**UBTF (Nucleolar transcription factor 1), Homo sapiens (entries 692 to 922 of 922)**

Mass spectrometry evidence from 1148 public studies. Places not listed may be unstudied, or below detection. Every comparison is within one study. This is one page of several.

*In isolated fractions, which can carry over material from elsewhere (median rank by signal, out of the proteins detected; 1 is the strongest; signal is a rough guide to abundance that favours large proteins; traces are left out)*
  kidney organoids, extracellular matrix [rank 330 of 3500 (1 study)]
  Huh7 cells, polysomes (Homo sapiens with Dengue virus) [rank 170 of 880 (1 study)]
  HEK293 cells, nucleus [rank 210 of 1200 (1 study)]
  Huh7 cells, polysomes (Homo sapiens with Zika virus) [rank 190 of 960 (1 study)]
  U2OS cells, chromatin [rank 380 of 3600 (2 studies, 310 to 450)]
  HEK293F cells, nucleus [rank 510 of 5100 (1 study)]
  metastatic melanoma tissue, extracellular vesicles [rank 560 of 6000 (1 study)]
  MDS-L cells, nucleus [rank 360 of 2400 (1 study)]
  Huh7 cells, polysomes (Homo sapiens with Poliovirus) [rank 250 of 990 (1 study)]
  HEK293T cells, microsomes [rank 630 of 6400 (1 study)]
  ARPE-19 cells, late endosomes [rank 390 of 2400 (1 study)]
  naive pluripotent stem cells, chromatin [rank 640 of 5600 (1 study)]
  glioblastoma cells, mitochondria-associated membranes [rank 740 of 7500 (1 study)]
  HEK293 cells, polysome fractions 11-20 [rank 410 of 2300 (1 study)]
  U2OS cells, nucleus [rank 420 of 2300 (2 studies, 410 to 430)]
  HEK293T cells, gel filtration complex fractions [rank 340 of 1500 (1 study)]
  RPE1 cells, DNA-protein cross-links [rank 420 of 2200 (1 study)]
  Jurkat cells, nucleus [rank 400 of 1900 (1 study)]
  kidney organoids, cellular fraction [rank 600 of 4100 (1 study)]
  HEK293 cells, nucleoplasm [rank 650 of 3700 (2 studies, 480 to 820)]
  BLaER1 cells, chromatin [rank 780 of 4800 (1 study)]
  HCT116 cells, nucleus [rank 670 of 3100 (4 studies, 200 to 900)]
  SU-DHL-5 cells, chromatin [rank 700 of 3400 (1 study)]
  H1299 cells, nuclear inclusions [rank 700 of 3300 (1 study)]
  A549 cells, early endosomes (Homo sapiens with Influenza A virus) [rank 1000 of 7400 (1 study)]
  pancreatic cancer cell lines, nucleus [rank 650 of 2800 (1 study)]
  HEK293 cells, mitochondria [rank 950 of 5000 (2 studies, 670 to 1200)]
  PC-3 cells, extracellular vesicles [rank 830 of 3600 (1 study)]
  U2OS cells, microtubule-enriched residue [rank 750 of 2800 (1 study)]
  PC-3 cells, membranes [rank 960 of 4600 (1 study)]
  lung cancer cell lines, culture medium [rank 920 of 4100 (1 study)]
  foreskin fibroblasts, nucleus [rank 1000 of 4500 (1 study)]
  KM12L4a cells, culture medium [rank 790 of 2700 (1 study)]
  A549 cells, late endosomes (Homo sapiens with Influenza A virus) [rank 1300 of 7200 (1 study)]
  HEK293 cells, cytosol [rank 900 of 3500 (1 study)]
  RS4;11 cells, cell surface [rank 790 of 2600 (1 study)]
  Jurkat cells, extracellular vesicles [rank 950 of 3600 (1 study)]
  IMR-90 cells, insoluble fraction [rank 1300 of 7300 (1 study)]
  MDA-MB-231 cells, nucleus [rank 1100 of 4600 (1 study)]
  colorectal cancer cell lines, culture medium [rank 1100 of 4100 (1 study)]
  pancreatic cancer cell lines, culture medium [rank 1100 of 4100 (1 study)]
  engineered vascular tissue, ECM-enriched extract (guanidine) [rank 1600 of 7800 (1 study)]
  cerebral cortex, microvessels [rank 1500 of 6100 (1 study)]
  cancer-associated fibroblasts, culture medium [rank 1200 of 4100 (1 study)]
  fibroblasts, organelles [rank 1600 of 6700 (1 study)]
  fibroblasts, organelles (Homo sapiens with Murine respirovirus) [rank 1900 of 6700 (1 study)]
  engineered vascular tissue, soluble extract [rank 2300 of 8100 (1 study)]

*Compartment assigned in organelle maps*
  chromatin [U2OS cells, THP-1 cells, CFBE41o- cells, A549 cells]
  nucleus [NCI-H2009 cells, NCI-H727 cells, liver, HEK293 cells, SGBS adipocytes, iNeurons]

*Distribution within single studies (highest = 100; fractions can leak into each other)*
  MCF7 cells 100, CAL-51 cells 85, T47D cells 80, HCC38 cells 76, down to HCC1419 cells 57
  HCC2157 cells 100, HCC1599 cells 54, HCC1937 cells 34, BT-549 cells 33, down to MDA-MB-231 cells 27
  Kupffer cells 100, hepatocytes 30, liver sinusoidal endothelial cells 21, hepatic stellate cells 15
  embryoid bodies 100, induced pluripotent stem cells 77, foreskin fibroblasts 54
  RS4;11 cells cell surface 100, SUP-B15 cells cell surface 74, REH cells cell surface 71, SEM cells cell surface 53, down to BV-173 cells cell surface 17
  THP-1 cells 100, KG-1a cells 95, SET-2 cells 93, SD-1 cells 92, down to SKM-1 cells 44
  RPMI-7951 cells 100, SH-4 cells 98, A375 cells 89, SK-MEL-3 cells 67, down to G-361 cells 47
  induced pluripotent stem cells 100, iPSC-derived endothelial cells 25, HUVEC 16
  Jurkat cells 100, HEK293T cells 76, SK-N-AS cells 71, CAL-33 cells 42
  stromal vascular fraction 100, white adipose tissue 39, adipocytes 18
  HCT116 cells 100, HEK293T cells 98, RPE1 cells 75, U2OS cells 56
  Jurkat cells 100, NCI-H2030 cells 75, MCF7 cells 74, A431 cells 73, down to SK-MEL-2 cells 38
  PANC-1 cells 100, HPAC cells 91, SW1990 cells 68, MIA PaCa-2 cells 63, down to Panc 10.05 cells 36
  IGROV1 cells 100, SK-OV-3 cells 76, OVSAHO cells 63, NIH:OVCAR-3 cells 58, down to ES-2 cells 36
  fractions of neural stem cells: nucleus 100, whole 11, cytosol 7
  fractions of HEK293T cells: whole 100, SEC61b-positive ER membrane vesicles 56, microsomes 44

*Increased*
  ITM2B knockdown vs control, in migrasomes purified from human 786-O renal carcinoma cells: 1.6× (n=3)
  NS1 G184R vs NS1 G184 virus (dsRNA-binding mutant, F103/M106 background), in human A549 cells: 1.9× (n=6)
  Alzheimer's disease vs age-matched controls, in angular gyrus of human brain, sarkosyl-insoluble fraction: 1.9× (n=44)
  HIV-1 and SARS-CoV-2 co-infection vs mock, in primary human brain astrocytes cultured from healthy cortical tissue: 1.5× (n=3)
  heat shock vs control, in crude chromatin fraction of human HEK293 cells: 5.3× (n=3)
  heat shock followed by recovery vs control, in crude chromatin fraction of human HEK293 cells: 4.7× (n=3)
  chronic heat stress 39 °C for 1 day vs 37 °C, wild type, in human HEK293T cells: 1.6× (n=3)
  poliovirus (4 h) vs mock, in polysomes isolated from human Huh7 cells: 4× (n=3)
  iPSC 201B7 vs parental dermal fibroblasts, in human induced pluripotent stem cells 201B7 vs human dermal fibroblasts HDF1388 in culture: 3.7× (n=3)
  JC polyomavirus infection (day 14) vs mock infection, in small extracellular vesicles from the supernatant of human iPSC-derived astrocytes: 4.4× (n=4)
  JC polyomavirus infection (day 21) vs mock infection, in small extracellular vesicles from the supernatant of human iPSC-derived astrocytes: 9.9× (n=4)
  HSV-1 (MOI 1, 5 days) vs mock infection, in human iPSC-derived (KOLF2.1J) neurons differentiated for 21 days: 1.6× (n=3)
  day 7 of differentiation vs day 0 iPSCs, in human Ff-I01 iPSCs differentiated into hepatocyte-like cells in 2D culture: 1.4× (n=3)
  hepatocellular carcinoma tumor vs adjacent non-tumor tissue, in liver tissue from patients with hepatocellular carcinoma: 3× (n=124)
  lymphocyte-rich hepatocellular carcinoma vs adjacent normal tissue, in formalin-fixed paraffin-embedded liver tissue from patients with hepatocellular carcinoma: 1.8× (n=13)
  large cell neuroendocrine carcinoma vs adenocarcinoma, in early-stage non-small cell lung cancer tumours: 1.4× (n=10)
  co-culture with neural progenitor cells vs spheroids alone, in human MCF-7 breast cancer cells FACS-sorted from 3D spheroids: 2.8× (n=4)
  human plasma-like medium vs conventional DMEM, both in 2D culture, in human MCF-7 breast cancer cells: 1.5× (n=4)
  NEDD4 siRNA knockdown vs control siRNA, in human MDA-MB-231 breast cancer cells: 1.5× (n=3)
  ALKAL2 with lorlatinib vs ALKAL2 alone, 24 h, in human NB1 neuroblastoma cells: 1.4× (n=2)
  5 uM brequinar (24 h) vs DMSO, in human PaTu-8988T pancreatic cancer cells: 1.3× (n=3)
  retinoic acid (7 days) vs vehicle, in human SH-SY5Y neuroblastoma cells: 1.6× (n=3)
  differentiated vs undifferentiated, wild type, in human SH-SY5Y neuroblastoma cells: 1.5× (n=3)
  32 °C vs 37 °C in CPSF6 knockdown cells, in human U-2 OS osteosarcoma cells: 1.5× (n=4)
  H2O2 (60 min) vs untreated, in chromatin fraction of human U2OS cells: 1.6× (n=4)
  TNF plus Smac mimetic plus IDN-6556 (7 h) vs untreated, in culture supernatant of human U937 cells: quantified only in necroptosis 7h (n=4)

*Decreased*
  6 Gy irradiation (48 h) vs untreated, in PBRM1 knockout cells, in human 1BR3-hTERT immortalized fibroblasts: 1.4× (n=2)
  22Rv1 prostate cancer cells vs benign RWPE-1 cells, both in MEM, in human 22Rv1 prostate cancer cells vs human RWPE-1 benign prostate epithelial cells: 1.6× (n=3)
  A922500 (DGAT1 inhibitor, 72 h) vs untreated, in human A375 melanoma cells: 2.2× (n=3)
  PR8 wild-type influenza A virus infection vs mock, in human A549 cells: 1.9× (n=6)
  bleomycin (60 ug/mL, 72 h) vs DMSO control, in human A549 lung adenocarcinoma cells: 1.6× (n=5)
  osteogenic induction for 14 days vs growth medium (day 0), mock control cells, in human ASC/TERT1 adipose-derived mesenchymal stem cells carrying an empty vector: 1.5× (n=3)
  EBV infection (4 days) vs uninfected, in primary B cells isolated from human peripheral blood and cultured: 1.8× (n=3)
  EBV infection (7 days) vs uninfected, in primary B cells isolated from human peripheral blood and cultured: 1.8× (n=3)
  EBV infection (14 days) vs uninfected, in primary B cells isolated from human peripheral blood and cultured: 2× (n=3)
  EBV infection (28 days) vs uninfected, in primary B cells isolated from human peripheral blood and cultured: 2.2× (n=3)
  24 h after induction vs uninduced, both DMSO vehicle, in chromatin fraction of human BLaER1 cells: 1.7× (n=3)
  day 70 vs day 0 of differentiation, in human cerebral organoids derived from stem cells: 1.3× (n=4)
  day 120 vs day 0 of differentiation, in human cerebral organoids derived from stem cells: 1.5× (n=4)
  48 h after BCR stimulation vs before stimulation, in primary chronic lymphocytic leukemia B cells from peripheral blood of patients, cultured ex vivo: 1.6× (n=6)
  96 h after BCR stimulation vs before stimulation, in primary chronic lymphocytic leukemia B cells from peripheral blood of patients, cultured ex vivo: 1.9× (n=6)
  cortical organoids (IDMA medium) vs undifferentiated iPSCs, in 10-week cortical organoids differentiated from human induced pluripotent stem cells vs human induced pluripotent stem cells (UCLiOO017-A-1 line): 2.8× (n=3)
  cortical organoids (BrainPhys medium) vs undifferentiated iPSCs, in 10-week cortical organoids differentiated from human induced pluripotent stem cells vs human induced pluripotent stem cells (UCLiOO017-A-1 line): 4.5× (n=3)
  rosiglitazone vs solvent control, in adipocytes differentiated in culture from stromal vascular fraction cells of human subcutaneous adipose tissue: 1.5× (n=7)
  toxic epidermal necrolysis vs healthy skin, in pan-cytokeratin-positive keratinocytes laser-microdissected from FFPE skin biopsies of people: 1.8× (n=5)
  HSV-1 infection 36 h vs 0 h, in human gingival fibroblasts cultured in vitro: 1.9× (n=3)
  HSV-1 infection 48 h vs 0 h, in human gingival fibroblasts cultured in vitro: 1.7× (n=3)
  HSV-1 infection 72 h vs 0 h, in human gingival fibroblasts cultured in vitro: 2.1× (n=3)
  5 µM FRB44 vs untreated, in patient-derived GNS166 glioma stem cells cultured as adherent neural stem cell cultures: 1.8× (n=4)
  5 µM FRB56 vs untreated, in patient-derived GNS166 glioma stem cells cultured as adherent neural stem cell cultures: 2.1× (n=4)
  gefitinib-resistant HCC827/GR vs parental HCC827, in human HCC827 lung adenocarcinoma cells: 1.8× (n=3)
  MLN4924 vs DMSO in cysteine-free medium, in human HEK293T cells: 1.5× (n=4)
  14 days on 3D PDMS scaffolds vs day 0, in CD34-positive hematopoietic stem cells from mobilized peripheral blood of healthy donors, expanded in vitro: 1.6× (n=4)
  HK83 Δhcp vs wild-type HK83, both with A. actinomycetemcomitans JP2, in immortalized human gingival keratinocyte HGEK-16 cells: 1.6× (n=6)
  HK83 Δtle5 Δglh vs wild-type HK83, both with A. actinomycetemcomitans JP2, in immortalized human gingival keratinocyte HGEK-16 cells: 1.6× (n=6)
  ATRA (10 µM, 72 h) vs no ATRA, wild type, in human HL-60 cells: 1.8× (n=2)
  sodium butyrate (0.5 mM, 5 days) vs undifferentiated, in human HL-60 clone 15 cells: 1.5× (n=4)
  sodium butyrate plus IL-5 (5 days) vs undifferentiated, in human HL-60 clone 15 cells: 1.6× (n=4)
  PSTK knockout vs wild type, both treated with BSO, in human HT-1080 cells: 1.6× (n=5)
  ionizing radiation-induced senescence vs proliferating cells, in human hTERT RPE-1 retinal pigment epithelial cells: 2.6× (n=4)
  Inflachromene (5 days) vs untreated, in proliferative early-passage human IMR90 lung fibroblasts: 2× (n=3)
  Ngn2-induced neurons (18 days) vs hiPSCs, in human hiPSC-derived Ngn2-induced neurons vs human hiPSCs: 2.2× (n=2)
  day 1 vs day 0 of neuronal differentiation, in H9 human embryonic stem cells differentiating into induced neurons by NGN2 induction: 1.8× (n=2)
  day 2 vs day 0 of neuronal differentiation, in H9 human embryonic stem cells differentiating into induced neurons by NGN2 induction: 2.4× (n=2)
  day 4 vs day 0 of neuronal differentiation, in H9 human embryonic stem cells differentiating into induced neurons by NGN2 induction: 2× (n=2)
  day 6 vs day 0 of neuronal differentiation, in H9 human embryonic stem cells differentiating into induced neurons by NGN2 induction: 1.8× (n=2)
  day 8 vs day 0 of neuronal differentiation, in H9 human embryonic stem cells differentiating into induced neurons by NGN2 induction: 1.5× (n=2)
  day 40 neurons vs undifferentiated iPSCs, in human iPSC-derived NGN2-induced glial-free excitatory neurons (igNeurons) differentiated from iPSCs: quantified only in iPSC day 0 (n=3)
  day 60 vs day 5 of maturation, wild type, in human iPSC-derived cardiomyocytes: 3× (n=3)
  day 60 vs day 5 of maturation, cTnC D65A mutant, in human iPSC-derived cardiomyocytes: 4× (n=3)
  iPSC-derived endothelial cells (day 21) vs undifferentiated iPSCs, in human iPSC-derived endothelial cells vs human induced pluripotent stem cells: 3.7× (n=3)
  day 17 of differentiation vs day 0, in human induced pluripotent stem cells differentiated into keratinocytes in culture: 1.7× (n=5)
  day 14 of neuronal differentiation vs undifferentiated iPSCs, in human KOLF2.1J iPSCs differentiated into neurons in culture: 1.6× (n=5)
  day 21 of neuronal differentiation vs undifferentiated iPSCs, in human KOLF2.1J iPSCs differentiated into neurons in culture: 1.7× (n=5)
  day 28 of neuronal differentiation vs undifferentiated iPSCs, in human KOLF2.1J iPSCs differentiated into neurons in culture: 2.4× (n=5)
  day 17 of differentiation vs day 0 iPSCs, in human Ff-I01 iPSCs differentiated into hepatocyte-like cells in 2D culture: 2.3× (n=2)
  day 21 of differentiation vs day 0 iPSCs, in human Ff-I01 iPSCs differentiated into hepatocyte-like cells in 2D culture: 3.1× (n=3)
  heat shock (0 h recovery) vs mock shock, in NP-40-soluble proteins of human K562 cells: 2.3× (n=3)
  heat shock (1 h recovery) vs mock shock, in NP-40-soluble proteins of human K562 cells: 1.5× (n=3)
  heat shock (2 h recovery) vs mock shock, in NP-40-soluble proteins of human K562 cells: 1.5× (n=3)
  MYLIP knockdown vs non-targeting control, in lysosomes isolated by Lyso-IP from human K562 CRISPRi cells (total lysosomal extract): 1.8× (n=3)
  ATP6V1E1 knockdown vs non-targeting control, in lysosomes isolated by Lyso-IP from human K562 CRISPRi cells (total lysosomal extract): 3.1× (n=3)
  imatinib-resistant ImR vs parental K562, both drug-free, in human K562 chronic myeloid leukemia cells and their imatinib-resistant derivative ImR: 1.4× (n=4)
  LNCaP prostate cancer cells vs benign RWPE-1 cells, both in MEM, in human LNCaP prostate cancer cells vs human RWPE-1 benign prostate epithelial cells: 2.4× (n=3)
  day 15 of differentiation vs day 0, wild type, in human LUHMES cells differentiated towards neurons in culture: 1.5× (n=3)
  FGF2 (24 h) vs control, in human MCF-7 breast cancer cells: 1.5× (n=3)
  FGF4 (24 h) vs control, in human MCF-7 breast cancer cells: 1.5× (n=3)
  STARD7 shRNA knockdown vs control shRNA, in human MCF7 breast cancer cells: 1.5× (n=3)
  palbociclib (7 days) vs DMSO, in serum-containing medium, in human MDA-MB-231 breast cancer cells: 3.1× (n=2)
  palbociclib (7 days) vs DMSO, serum-free medium for the last 24 h, in human MDA-MB-231 breast cancer cells: 2.4× (n=3)
  MDA-MB-231 triple-negative breast cancer cells vs non-tumorigenic MCF-10A cells, in human MDA-MB-231 breast cancer cells vs human MCF-10A breast epithelial cells: 1.7× (n=9)
  COX4I1 sgRNA vs control sgRNA, in mitochondria isolated from human MOLM-13 Cas9-expressing leukemia cells: 1.6× (n=3)
  3D neurosphere culture vs 2D monolayer culture, in iPSC-derived neural stem cells from human donors: 2.5× (n=5)
  BCL2 inhibitor (72 h) vs DMSO, in human high-grade serous ovarian cancer cells: 1.9× (n=3)
  5 uM brequinar (7 days) vs DMSO, in human PaTu-8902 pancreatic cancer cells: 1.5× (n=3)
  PC3 prostate cancer cells vs benign RWPE-1 cells, both in MEM, in human PC3 prostate cancer cells vs human RWPE-1 benign prostate epithelial cells: 1.8× (n=3)
  day 8 vs day 0 of neuronal induction, 2D culture, in human ReNcell neural stem cells differentiated into neurons: 1.4× (n=2)
  day 18 vs day 0 of neuronal induction, 2D culture, in human ReNcell neural stem cells differentiated into neurons: 1.8× (n=2)
  palbociclib alone (enlarged) vs palbociclib plus Torin1 for 6 days, in human RPE1 cells arrested in G1 with palbociclib: 1.7× (n=3)
  10 µM TBBPA vs DMSO (8 days), in in vitro differentiated human SGBS adipocytes: 1.5× (n=4)
  FT671 vs DMSO, undifferentiated, in human SH-SY5Y neuroblastoma cells: 1.6× (n=3)
  retinoic acid in 10% FBS for 6 days vs undifferentiated, in human SH-SY5Y neuroblastoma cells: 2.8× (n=3)
  retinoic acid then retinoic acid plus TPA in 10% FBS for 6 days vs undifferentiated, in human SH-SY5Y neuroblastoma cells: 2.8× (n=3)
  retinoic acid in 3% FBS for 6 days vs undifferentiated, in human SH-SY5Y neuroblastoma cells: 1.8× (n=3)
  retinoic acid then retinoic acid plus TPA in 3% FBS for 6 days vs undifferentiated, in human SH-SY5Y neuroblastoma cells: 1.9× (n=3)
  10-fold excess cysteine vs complete medium (24 h), in human SKBR3 cells: 2.1× (n=3)
  LPS + IFNγ (48 h) vs PBS control, in PMA-differentiated human THP-1 macrophages: 2.8× (n=4)
  etoposide-resistant WERI-ETOR vs parental WERI-RB1, in human WERI-RB1 retinoblastoma cells: 1.6× (n=5)
  aging vs control, in human WI-38 fibroblast cells: 2.3×

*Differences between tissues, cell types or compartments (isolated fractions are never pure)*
  embryonal carcinoma cells vs foreskin fibroblasts, in Homo sapiens: 2.3× higher (n=3)
  primary adipocytes vs stromal vascular fraction, in Homo sapiens: 5.5× lower (n=7)
  immune-enriched vs tumor-enriched cellular neighborhood, in archival FFPE triple-negative breast cancer tissue, laser-microdissected cellular neighborhoods: 2.5× lower (n=4)
  nucleus vs cytosol, resting cells, in Homo sapiens CD4+ T cells: 4.7× higher (n=3)
  isolated cerebral vessels vs bulk cortical tissue, in cortical brain tissue of healthy adult humans: 5.6× higher (n=4)
  nucleus vs cytoplasm in mock-infected cells, in Homo sapiens cultured cells: 17× higher (n=4)
  embryonic stem cells vs foreskin fibroblasts, in Homo sapiens: 2× higher (n=3)
  fibroblasts vs iPSCs, in Homo sapiens: 1.4× lower (n=3)
  foreskin fibroblasts vs H9 embryonic stem cells, in Homo sapiens: 1.6× lower (n=3)
  foreskin fibroblasts vs HS980 embryonic stem cells, in Homo sapiens: 1.4× lower (n=3)
  nuclear vs cytoplasmic fraction, mock-infected, in Homo sapiens foreskin fibroblasts: 3.8× higher (n=3)
  nuclear fraction vs cytoplasmic fraction, in Homo sapiens HEK293F cells: 13× higher (n=4)
  microsomes vs cell lysate, in human HEK293T cells expressing cleavable epitope-tagged SEC61b: 2.3× lower (n=3)
  HUVECs vs iPSCs, in Homo sapiens: 4.8× lower (n=3)
  neurites vs somata, wild-type ZNF804A, in Homo sapiens iPSC-derived cortical neurons: 1.9× lower (n=5)
  CD44-negative GLAST-negative oligodendrocyte-like cells vs CD44-positive GLAST-positive astrocyte-like cells, in sorted cells of the IDH1-mutant astrocytoma-derived line LGG275 after growth factor withdrawal: 2.2× higher (n=3)
  monocytes vs CD8+ T cells, in Homo sapiens: 4.7× lower (n=4)
  nucleus vs whole cell input, in human neural stem cells: 9.4× higher (n=4)
  nucleus vs cytosol, in human neural stem cells: 14× higher (n=4)
  stroma vs tumor epithelium, in Homo sapiens: 1.6× lower (n=15)
  RKO cells vs iPSCs, in Homo sapiens: 1.7× lower (n=3)
  fibroblast-like synoviocytes vs mesenchymal stromal cells, in Homo sapiens: 1.5× higher (n=5)
  whole adipose tissue vs stromal vascular fraction, in Homo sapiens: 2.4× lower (n=7)

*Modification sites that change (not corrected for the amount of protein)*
  K266 acetylation (P17480): HDAC3 knockout with catalytically inactive HDAC3 vs wild type, in human HAP1 cells: 1.5× lower (n=3)
  K284 acetylation (P17480): KANSL2 knockout vs wild type, in human JJN3 multiple myeloma cells: 1.3× higher (n=4)
  K340 acetylation (P17480): MS-275 (3 µM, 24 h) vs untreated, in human HAP1 cells: 1.5× lower (n=3)
  K61 acetylation (P17480): MS-275 (3 µM, 24 h) vs untreated, in human HAP1 cells: 1.3× lower (n=3)
  K652 acetylation (P17480): MS-275 (3 µM, 24 h) vs untreated, in human HAP1 cells: 1.4× lower (n=3)
  K71 acetylation (P17480): MS-275 (3 µM, 24 h) vs untreated, in human HAP1 cells: 1.4× lower (n=3)
  S23 phosphorylation (P17480): 10% serum (10 min) vs untreated, in human ML-1 cells: 2.7× lower (n=4)
  S389 phosphorylation (P17480): vvDD-IL2 vaccinia virus infection vs mock, in human PANC-1 pancreatic carcinoma cells: 1.7× lower (n=4)
  S389 phosphorylation (P17480): USP7 inhibitor (2 h) vs untreated, in human retinal pigment epithelial cells: 1.4× lower (n=3)
  S389 phosphorylation (P17480): USP7 inhibitor (4 h) vs untreated, in human retinal pigment epithelial cells: 1.7× lower (n=2)
  S389 phosphorylation (P17480): okadaic acid vs untreated, in human retinal pigment epithelial cells: 1.7× lower (n=3)
  S389 phosphorylation (P17480): DYRK1A(WT)-SFB overexpression vs parental, in human RPE-1 retinal pigment epithelial cells: 3.5× lower (n=4)
  S389 phosphorylation (P17480): kinase-dead DYRK1A(K188R)-SFB vs wild-type DYRK1A-SFB overexpression, in human RPE-1 retinal pigment epithelial cells: 3× higher (n=4)
  S389 phosphorylation (P17480): 4 days vs 0 min of differentiation, in human pluripotent stem cells differentiating into cerebral organoids: 1.4× lower (n=4)
  S389 phosphorylation (P17480): 8 days vs 0 min of differentiation, in human pluripotent stem cells differentiating into cerebral organoids: 1.7× lower (n=4)
  S412 phosphorylation (P17480): 30 min anti-IgM stimulation vs unstimulated, both with DMSO solvent, in human BL-2 Burkitt lymphoma cells: 1.4× lower (n=2)
  S449 phosphorylation (P17480): 10% serum (10 min) vs untreated, in human DLD-1 cells: 2.6× lower (n=4)
  S449 phosphorylation (P17480): 10% serum (10 min) vs untreated, in human HaCaT cells: 3.5× lower (n=4)
  S449 phosphorylation (P17480): vvDD-IL2 vaccinia virus infection vs mock, in human PANC-1 pancreatic carcinoma cells: 1.6× lower (n=4)
  S484 phosphorylation (P17480): PIM3 overexpression vs control, in human liver cancer cells: 1.8× higher (n=3)
  S484 phosphorylation (P17480): cisplatin for 24 h vs untreated, V5-CT45 cells, in human OVCAR5 ovarian cancer cells: 2.3× lower (n=4)
  S484 phosphorylation (P17480): DYRK1A(WT)-SFB overexpression vs parental, in human RPE-1 retinal pigment epithelial cells: 3.1× lower (n=4)
  S484 phosphorylation (P17480): kinase-dead DYRK1A(K188R)-SFB vs wild-type DYRK1A-SFB overexpression, in human RPE-1 retinal pigment epithelial cells: 3.5× higher (n=4)
  S484 phosphorylation (P17480): SCF (8 min) vs untreated, in human skin-derived mast cells cultured from skin: 2× lower (n=3)
  S484 phosphorylation (P17480): SCF (30 min) vs untreated, in human skin-derived mast cells cultured from skin: 2× lower (n=3)
  S484 phosphorylation (P17480): SCF (8 min) vs untreated, in human skin-derived mast cells cultured from foreskin tissue: 2× lower (n=3)
  S484 phosphorylation (P17480): SCF (30 min) vs untreated, in human skin-derived mast cells cultured from foreskin tissue: 2× lower (n=3)
  S557 phosphorylation (P17480): 30 min anti-IgM stimulation vs unstimulated, both with DMSO solvent, in human BL-2 Burkitt lymphoma cells: 1.6× lower (n=2)
  S610 phosphorylation (P17480): brigatinib (2.5 µM, 24 h) vs untreated, in human OVCAR-8 ovarian cancer cells: 1.8× higher (n=3)
  S638 phosphorylation (P17480): PIM3 overexpression vs control, in human liver cancer cells: 1.8× higher (n=3)
  S638 phosphorylation (P17480): 4 days vs 0 min of differentiation, in human pluripotent stem cells differentiating into cerebral organoids: 1.4× lower (n=4)
  S638 phosphorylation (P17480): 8 days vs 0 min of differentiation, in human pluripotent stem cells differentiating into cerebral organoids: 1.4× lower (n=4)
  T201 phosphorylation (P17480): 10% serum (10 min) vs untreated, in human cardiac myocytes (HCM) in culture: 1.7× higher (n=4)
  T201 phosphorylation (P17480): 10% serum (10 min) vs untreated, in human DLD-1 cells: 1.7× higher (n=4)